Bos taurus SCAF11 (SR-related CTD associated factor 11)

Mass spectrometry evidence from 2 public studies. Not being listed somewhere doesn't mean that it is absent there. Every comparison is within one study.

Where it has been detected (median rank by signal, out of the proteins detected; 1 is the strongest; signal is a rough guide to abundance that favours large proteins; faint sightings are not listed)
* myoblasts — no. 1500 of 4800 (1 study)
* testis — no. 2000 of 4400 (1 study)

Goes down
* primary bovine myoblast lines derived from skeletal muscle and expanded in culture | conventional differentiation medium vs undifferentiated myoblasts in myoblast medium | 1.5x (n=2)